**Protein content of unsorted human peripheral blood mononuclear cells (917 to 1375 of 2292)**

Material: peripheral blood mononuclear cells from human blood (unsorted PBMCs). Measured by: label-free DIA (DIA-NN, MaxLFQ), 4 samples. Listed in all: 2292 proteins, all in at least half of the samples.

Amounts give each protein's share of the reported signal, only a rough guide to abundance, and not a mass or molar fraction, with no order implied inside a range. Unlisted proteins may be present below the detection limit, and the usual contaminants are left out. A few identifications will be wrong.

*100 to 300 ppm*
• ABCE1
• ACAT2
• ADPRS
• ADSL
• AGFG1
• AIMP1
• AKR1A1
• AMY2A
• ANXA3
• AP1M1
• AP2M1
• ARF4
• ARF6
• ARHGAP4
• ATP5MG
• ATP6AP1
• ATP6V0D1
• BPI
• CAMK2D
• CKAP4
• COPG1
• COPS4
• CPNE3
• CPVL
• CYC1
• CYCS
• DAD1
• DCPS
• DDX6
• DGKA
• DHX15
• DNAJB1
• DNAJC9
• DNPEP
• DOCK8
• DYNC1I2
• ECHDC1
• EIF1AY/EIF1AX
• EIF3A
• ELP5
• EML2
• EML4
• ENO2
• EPPK1
• ESYT2
• ETFB
• ETHE1
• FARSB
• FLNB
• FLOT2
• GALM
• GGH
• GHITM
• GLRX3
• GNPDA1
• GZMA
• HADH
• HAGH
• HDGFL2
• HEBP1
• HLA-DRA
• HM13
• HPRT1
• ILK
• IVD
• KARS1
• KCNAB2
• KRAS
• LCN2
• LPXN
• LRRC47
• MARS1
• MAT2A
• MCM6
• METAP2
• MLEC
• NASP
• NDUFA10
• NME2
• NUDT5
• OLA1
• OXSR1
• PABPC1
• PABPN1
• PCNP
• PDLIM2
• PLCB2
• POLR2B
• PPCS
• PPM1A
• PPP2CB/PPP2CA
• PPP2R2A
• PRCP
• PRMT1
• PRPS1
• PSMD11
• PXN
• RAB18
• RAB5A
• RALB
• RANGAP1
• RASAL3
• RPL36
• RSL1D1
• RTN3
• SAR1A
• SARNP
• SART3
• SCAMP3
• SDHB
• SEC23B
• SEC24C
• SF1
• SKAP2
• SKP1
• SLC25A11
• SLFN5
• SMARCA5
• SMC1A
• SNRPB/SNRPN
• SNX18
• SRP14
• STAT5B
• STOML2
• STRAP
• STT3A
• SWAP70
• SYNGR2
• TCOF1
• TIAL1
• TMED10
• TMX4
• TOP1
• TPP2
• TXNDC5
• U2AF2
• UBA6
• UBE2D3
• UBLCP1
• UFM1
• UNC13D
• VARS1
• XPNPEP1
• ZC3HAV1

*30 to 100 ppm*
• AAK1
• AARS1
• ABCF1
• ABHD10
• ABI1
• ABRAXAS2
• ACADS
• ACAP2
• ACIN1
• ACP1
• ADA
• ADAM10
• ADISSP
• ADK
• AGA
• AIP
• ALDH1A1
• ALDH3A2
• ANKRD44
• ANPEP
• AP2S1
• ARHGEF6
• ARRB2
• ARVCF
• ATP1B3
• ATP5F1D
• ATP5PD
• BASP1
• BCAT2
• BCLAF1
• BIN1
• BST1
• BST2
• BTF3L4
• BZW1
• CAD
• CAMK4
• CARS1
• CBL
• CCS
• CD247
• CD36
• CD48
• CD53
• CDC5L
• CDK6
• CDKN2AIP
• CES1P1
• CHCHD3
• CHMP1B
• CIRBP
• CLNS1A
• CLU
• CNP
• COLGALT1
• COPB1
• COPS3
• COPZ1
• CORO1C
• COX5B
• CP
• CPSF7
• CREB1
• CRKL
• CRNKL1
• CRYBG1
• CSTB
• CSTF3
• CTPS1
• CYB5R3
• DCK
• DCTN1
• DCTN2
• DCXR
• DDRGK1
• DDX19A/DDX19B
• DDX24
• DDX3X
• DDX5
• DEF6
• DENND1A
• DENND2D
• DKC1
• DPP4
• DPYD
• DSTN
• ECM1
• EDF1
• EFEMP1
• EIF2AK2
• EIF2B1
• EIF2S2
• EIF4G1
• EIF5
• ELMO1
• EPB41
• EPS15L1
• ETF1
• EVI2B
• EXOSC2
• FABP5
• FASN
• FCER1G
• FHL1
• FLOT1
• FN3KRP
• FNTA
• FUBP3
• G3BP1
• GAA
• GALK1
• GARS1
• GBP2
• GCLM
• GCN1
• GIMAP7
• GIT2
• GLG1
• GLO1
• GLS
• GLTP
• GLYR1
• GNS
• GOLGA3
• GRHPR
• GRK2
• GSDMD
• GSPT1
• GSS
• GTF2I
• GUSB
• GYG1
• HDHD5
• HGS
• HSD17B4
• HSPB1
• IARS2
• IDH3G
• IKZF1
• IPO7
• ITGAX
• ITPA
• LACTB
• LARS1
• LGALS9
• LHPP
• LIMD2
• LRP1
• LRRC59
• MAGT1
• MAP2K3
• MAPK3
• MAPRE2
• MAVS
• MESD
• MGST3
• MMP8
• MMP9
• MOB1B/MOB1A
• MPI
• MTAP
• MX1
• MYH2
• MYO18A
• NAE1
• NAGA
• NANS
• NAXE
• NCBP1
• NCCRP1
• NDRG1
• NDUFA4
• NDUFS3
• NDUFS4
• NDUFV1
• NECAP2
• NEK9
• NFKB1
• NIBAN1
• NIT1
• NMI
• NPC2
• NPEPL1
• NSUN2
• NUP93
• NUTF2
• OSBP
• OXCT1
• PADI2
• PAICS
• PAK1
• PANK4
• PBDC1
• PCYT1A
• PDS5A
• PDS5B
• PDXK
• PFKP
• PLBD2
• PLCG2
• PLEK
• PLPBP
• PML
• PPA1
• PPM1G
• PPP1R2
• PPT1
• PRDX4
• PRG2
• PRKAR2A
• PRKCB
• PRMT5
• PRPF40A
• PRPF6
• PSMB5
• PSMB6
• PSMC3
• PSMD1
• PSMD14
• PSMD6
• PSPC1
• PTPRE
• PUF60
• PUM1
• Q6ZSR9 (Uncharacterized protein FLJ45252)
• RAB1A
• RAB21
• RAB35
• RAB3D
• RAD23A
• RANBP2
• RASSF2
• RBM25
• RBM4
• RCC1
• REEP5
• RGS18
• RGS19
• RNF213
• RNPS1
• RO60
• RPIA
• RPL18A
• RPRD1B
• RPS10
• RPS17
• RPS21
• RRBP1
• RUFY1
• SACM1L
• SAE1
• SCCPDH
• SEC31A
• SEPTIN2
• SERPINA12
• SERPINA3
• SERPINB2
• SERPINB5
• SFXN3
• SGSH
• SH3GLB1
• SH3GLB2
• SLC16A3
• SLC25A1
• SLC25A12
• SLK
• SMARCB1
• SMARCC2
• SMARCE1
• SNAP23
• SNRNP40
• SNU13
• SNX6
• SORD
• SP100
• SRP68
• SSR4
• STAT3
• STING1
• STK24
• STMN1
• SUCLG1
• SUGT1
• SULT1A1
• SUPT16H
• SUPT6H
• SYK
• SYNCRIP
• SYPL1
• TAP2
• TCERG1
• TMCO1
• TMEM205
• TOMM70
• TOP2B
• TPD52L2
• TRA2A
• TRBC2/TRBC1/TRB
• TRIM25
• TXNDC12
• UBE2M
• UBQLN1
• UBQLN2
• UBXN1
• UCHL5
• UFL1
• USP7
• VCAN
• VPS25
• VPS35
• VRK1
• WASF2
• WBP2
• XPO7
• ZRANB2